== Lipid changes in Trypanosoma brucei brucei 427 bloodstream forms treated with Pathogen Box compound MMV688958 ==

Cultured bloodstream-form Trypanosoma brucei brucei 427 cells received 0.5 µM MMV688958 or the DMSO vehicle for five hours. MMV688958 is a Pathogen Box compound with activity against trypanosomes. Extracted metabolites were measured by reversed-phase LC-MS, with lipids annotated by accurate mass.

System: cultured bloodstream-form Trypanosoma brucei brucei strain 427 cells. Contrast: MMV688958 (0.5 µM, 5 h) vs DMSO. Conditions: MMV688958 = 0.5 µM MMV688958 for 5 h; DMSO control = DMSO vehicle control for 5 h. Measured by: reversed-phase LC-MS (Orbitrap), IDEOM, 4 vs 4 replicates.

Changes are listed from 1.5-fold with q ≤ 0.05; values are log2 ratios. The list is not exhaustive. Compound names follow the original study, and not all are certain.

Of 355 compounds tested, 49 were higher and 27 lower in “MMV688958” than in “DMSO control”.

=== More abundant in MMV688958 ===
{"compound": "LPE 20:2", "log2_ratio": "+3.5", "replicates_agreeing": "4/4"}
{"compound": "Linoleic acid", "log2_ratio": "+3.5", "replicates_agreeing": "4/4"}
{"compound": "PC 22:6", "log2_ratio": "+3.2", "replicates_agreeing": "4/4"}
{"compound": "LPC 22:5", "log2_ratio": "+3.2", "replicates_agreeing": "4/4"}
{"compound": "LPE 22:2", "log2_ratio": "+3.1", "replicates_agreeing": "4/4"}
{"compound": "LPC 20:2", "log2_ratio": "+3.0", "replicates_agreeing": "4/4"}
{"compound": "LPC 22:4", "log2_ratio": "+2.9", "replicates_agreeing": "4/4"}
{"compound": "DG 34:1", "log2_ratio": "+2.9", "replicates_agreeing": "4/4"}
{"compound": "LPC 20:3", "log2_ratio": "+2.8", "replicates_agreeing": "4/4"}
{"compound": "FA 20:4", "log2_ratio": "+2.7", "replicates_agreeing": "4/4"}
{"compound": "LPE 20:1", "log2_ratio": "+2.7", "replicates_agreeing": "4/4"}
{"compound": "LPC 20:4", "log2_ratio": "+2.6", "replicates_agreeing": "4/4"}
{"compound": "PC 18:2", "log2_ratio": "+2.6", "replicates_agreeing": "4/4"}
{"compound": "LPC 16:1", "log2_ratio": "+2.5", "replicates_agreeing": "4/4"}
{"compound": "LPE 22:1", "log2_ratio": "+2.3", "replicates_agreeing": "4/4"}
{"compound": "LPC 18:1", "log2_ratio": "+2.3", "replicates_agreeing": "4/4"}
{"compound": "LPE 16:1", "log2_ratio": "+2.3", "replicates_agreeing": "4/4"}
{"compound": "LPE 16:0", "log2_ratio": "+2.2", "replicates_agreeing": "4/4"}
{"compound": "LPE 22:6", "log2_ratio": "+2.0", "replicates_agreeing": "4/4"}
{"compound": "LPE 20:3", "log2_ratio": "+1.9", "replicates_agreeing": "4/4"}
{"compound": "Eicosapentaenoic acid", "log2_ratio": "+1.9", "replicates_agreeing": "4/4"}
{"compound": "FA 20:3", "log2_ratio": "+1.9", "replicates_agreeing": "4/4"}
{"compound": "LPC 22:2", "log2_ratio": "+1.9", "replicates_agreeing": "4/4"}
{"compound": "N-Linoleoyl ethanolamine", "log2_ratio": "+1.8", "replicates_agreeing": "4/4"}
{"compound": "LPC 20:5", "log2_ratio": "+1.8", "replicates_agreeing": "4/4"}
{"compound": "LPG 18:2", "log2_ratio": "+1.6", "replicates_agreeing": "4/4"}
{"compound": "LPE 22:5", "log2_ratio": "+1.6", "replicates_agreeing": "4/4"}
{"compound": "FA 18:1", "log2_ratio": "+1.6", "replicates_agreeing": "4/4"}
{"compound": "LPE 22:4", "log2_ratio": "+1.6", "replicates_agreeing": "4/4"}
{"compound": "FA 16:1", "log2_ratio": "+1.5", "replicates_agreeing": "4/4"}
{"compound": "LPE 18:2", "log2_ratio": "+1.4", "replicates_agreeing": "4/4"}
{"compound": "LPE 18:0", "log2_ratio": "+1.4", "replicates_agreeing": "4/4"}
{"compound": "LPE 20:4", "log2_ratio": "+1.4", "replicates_agreeing": "4/4"}
{"compound": "FA 22:5", "log2_ratio": "+1.3", "replicates_agreeing": "4/4"}
{"compound": "LPC 14:0", "log2_ratio": "+1.3", "replicates_agreeing": "4/4"}
{"compound": "N-Eicosatrienoyl ethanolamine", "log2_ratio": "+1.3", "replicates_agreeing": "4/4"}
{"compound": "NAE 17:0", "log2_ratio": "+1.3", "replicates_agreeing": "4/4"}
{"compound": "Sphingosine", "log2_ratio": "+1.3", "replicates_agreeing": "4/4"}
{"compound": "LPE 14:0", "log2_ratio": "+1.1", "replicates_agreeing": "4/4"}
{"compound": "LPC 20:1", "log2_ratio": "+1.0", "replicates_agreeing": "4/4"}
{"compound": "5-Hydroxy-12-oxo-ETE", "log2_ratio": "+1.0", "replicates_agreeing": "4/4"}
{"compound": "PI 18:2", "log2_ratio": "+0.9", "replicates_agreeing": "4/4"}
{"compound": "Cer 36:2;O2", "log2_ratio": "+0.8", "replicates_agreeing": "4/4"}
{"compound": "PE-Cer 16:1;O2/16:0", "log2_ratio": "+0.8", "replicates_agreeing": "4/4"}
{"compound": "Cer 18:1;O2/14:0", "log2_ratio": "+0.8", "replicates_agreeing": "4/4"}
{"compound": "FA 22:0;O", "log2_ratio": "+0.8", "replicates_agreeing": "4/4"}
{"compound": "PE-NCer 14:1;O2/20:1", "log2_ratio": "+0.7", "replicates_agreeing": "4/4"}
{"compound": "PE-Cer 14:1;O2/20:0;O", "log2_ratio": "+0.7", "replicates_agreeing": "4/4"}
{"compound": "SM 18:1;O2/12:0", "log2_ratio": "+0.7", "replicates_agreeing": "4/4"}

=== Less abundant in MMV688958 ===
{"name": "PS O-34:1", "log2_ratio": -2.4, "replicates_agreeing": "4/4"}
{"name": "CAR 16:0", "log2_ratio": -1.6, "replicates_agreeing": "4/4"}
{"name": "SM 32:2;O2", "log2_ratio": -1.5, "replicates_agreeing": "4/4"}
{"name": "N-Palmitoyl methionine", "log2_ratio": -1.4, "replicates_agreeing": "4/4"}
{"name": "SM 36:0;O2", "log2_ratio": -1.4, "replicates_agreeing": "4/4"}
{"name": "PS O-32:0", "log2_ratio": -1.4, "replicates_agreeing": "4/4"}
{"name": "PC O-24:0", "log2_ratio": -1.2, "replicates_agreeing": "4/4"}
{"name": "SM with a 16:0 acyl chain", "log2_ratio": -1.2, "replicates_agreeing": "4/4"}
{"name": "LPC 22:0", "log2_ratio": -1.1, "replicates_agreeing": "4/4"}
{"name": "PC O-22:4", "log2_ratio": -1.1, "replicates_agreeing": "4/4"}
{"name": "LPA 18:0", "log2_ratio": -1.1, "replicates_agreeing": "4/4"}
{"name": "LPC 24:0", "log2_ratio": -1.1, "replicates_agreeing": "4/4"}
{"name": "TG 56:10", "log2_ratio": -1.0, "replicates_agreeing": "4/4"}
{"name": "LPC 18:2", "log2_ratio": -1.0, "replicates_agreeing": "4/4"}
{"name": "SM 18:0;O2/14:1;O", "log2_ratio": -0.9, "replicates_agreeing": "4/4"}
{"name": "PG O-20:0/22:0", "log2_ratio": -0.8, "replicates_agreeing": "4/4"}
{"name": "SM 32:0;O2", "log2_ratio": -0.8, "replicates_agreeing": "4/4"}
{"name": "LPC 20:0", "log2_ratio": -0.7, "replicates_agreeing": "4/4"}
{"name": "TG 50:5", "log2_ratio": -0.7, "replicates_agreeing": "4/4"}
{"name": "PE P-32:1", "log2_ratio": -0.7, "replicates_agreeing": "4/4"}
{"name": "7-Dehydrocholesterol", "log2_ratio": -0.7, "replicates_agreeing": "4/4"}
{"name": "PC 42:11", "log2_ratio": -0.7, "replicates_agreeing": "4/4"}
{"name": "PA O-36:2", "log2_ratio": -0.7, "replicates_agreeing": "4/4"}
{"name": "TG 54:6", "log2_ratio": -0.7, "replicates_agreeing": "4/4"}
{"name": "PG 40:7", "log2_ratio": -0.7, "replicates_agreeing": "4/4"}
{"name": "PE-Cer 15:1;O2/20:0;O", "log2_ratio": -0.6, "replicates_agreeing": "4/4"}
{"name": "PC 22:6_22:6", "log2_ratio": -0.6, "replicates_agreeing": "4/4"}

Lysophospholipids bearing 20- to 22-carbon polyunsaturated chains rise several-fold, together with free fatty acids and DG 34:1, which points to phospholipid hydrolysis. Among the decreases are palmitoylcarnitine (CAR 16:0), several sphingomyelins, ether-linked PS and PC species, and a few triacylglycerols.